## B4DR36 (cDNA FLJ56414, highly similar to Homo sapiens proline-, glutamic acid-, leucine-rich protein 1 (PELP1), mRNA), Homo sapiens

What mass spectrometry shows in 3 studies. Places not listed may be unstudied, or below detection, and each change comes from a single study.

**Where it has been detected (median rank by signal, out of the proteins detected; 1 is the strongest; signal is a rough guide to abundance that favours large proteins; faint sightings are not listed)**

T2 cells — rank 1200 of 4700 (1 study)
craniopharyngioma — rank 2100 of 5300 (1 study)

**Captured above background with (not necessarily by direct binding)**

anti-FLAG (FLAG-TCF7L1) pull-down vs IgG control, in chromatin immunoprecipitates from doxycycline-induced human H9-TCF7L1 embryonic stem cells: 60-fold (n=3)